Title: ESP4, HEAT repeat-containing protein in Arabidopsis thaliana [A0A1P8B9H4]

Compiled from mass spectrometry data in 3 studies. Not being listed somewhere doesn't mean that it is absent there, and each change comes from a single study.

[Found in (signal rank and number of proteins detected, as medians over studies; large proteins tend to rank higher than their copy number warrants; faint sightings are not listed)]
• seed: no. 4000 of 7800 (1 study)
• whole plant: no. 4900 of 10000 (1 study)

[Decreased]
• seeds of Arabidopsis thaliana accession Cvi-0 | imbibed (48 h) vs after-ripened seeds, monosomal fraction | 2.7× (n=3)
• seeds of Arabidopsis thaliana accession Cvi-0 vs seeds of Arabidopsis thaliana accession Col-0 | Cvi-0 vs Col-0, imbibed seeds, monosomal fraction | 2.8× (n=3)